**Arabidopsis thaliana Protein REGULATOR OF FATTY ACID COMPOSITION 3, chloroplastic (RFC3)**

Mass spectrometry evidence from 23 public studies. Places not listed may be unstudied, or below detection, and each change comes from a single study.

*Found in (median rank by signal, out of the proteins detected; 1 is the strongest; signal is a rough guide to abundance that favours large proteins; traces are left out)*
embryo; no. 720 of 1900 (1 study)
whole plant; no. 2200 of 7700 (2 studies, 1600 to 2900)
seed; no. 2600 of 7800 (1 study)
cultured cells; no. 2200 of 5100 (2 studies, 1900 to 2500)
seedling; no. 2700 of 5400 (8 studies, middle half 2200 to 3100)
root; no. 3600 of 7800 (2 studies, 2900 to 4200)
mature pollen; no. 2600 of 3700 (1 study)
leaf; no. 3000 of 4300 (1 study)

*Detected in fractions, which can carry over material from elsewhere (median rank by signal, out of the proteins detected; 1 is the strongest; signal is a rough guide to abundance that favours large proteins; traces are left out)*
seed, polysomes; no. 1900 of 6400 (1 study)

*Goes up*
48 h vs 26 h after imbibition — seeds of Arabidopsis thaliana Col-0 — 2.9x (n=3)
72 h vs 48 h after imbibition — seeds of Arabidopsis thaliana Col-0 — 1.6x (n=3)
imbibed (48 h) vs after-ripened seeds, monosomal fraction — seeds of Arabidopsis thaliana accession Cvi-0 — 2x (n=3)
clpc1 mutant vs wild type — seedlings of Arabidopsis thaliana Col-0 — 3.4x (n=3)
96 h white light vs 0 h (etiolated) — whole seedlings of Arabidopsis thaliana Col-0 grown 3 days in the dark — 1.6x (n=3)

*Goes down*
carbon starvation vs control with carbon — Arabidopsis thaliana Col-0 plants — 3.6x (n=4)
nitrogen starvation vs control with nitrogen — Arabidopsis thaliana Col-0 plants — 5.2x (n=4)
nitrogen starvation vs control with nitrogen, in atg5 knockout — Arabidopsis thaliana plants — 17x (n=4)
carbon starvation vs control with carbon, in atg7 knockout — Arabidopsis thaliana plants — 4.8x (n=4); this study has 2 more such comparisons

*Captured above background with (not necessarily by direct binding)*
AP1 pull-down vs YFP alone — GFP-trap pull-downs from nuclei of Arabidopsis thaliana shoot tissue — 3x (n=3)
CHR4 pull-down vs YFP alone — GFP-trap pull-downs from nuclei of Arabidopsis thaliana shoot tissue — 6.1x (n=3)

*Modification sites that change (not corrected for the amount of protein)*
K24 ubiquitination (K-ε-GG) (Q8VXX4): dexamethasone (10 µM, 6 h, VND7 induction) vs mock, in VND7-VP16-GR line — 10-day-old Arabidopsis thaliana seedlings — 1.7x lower (n=4)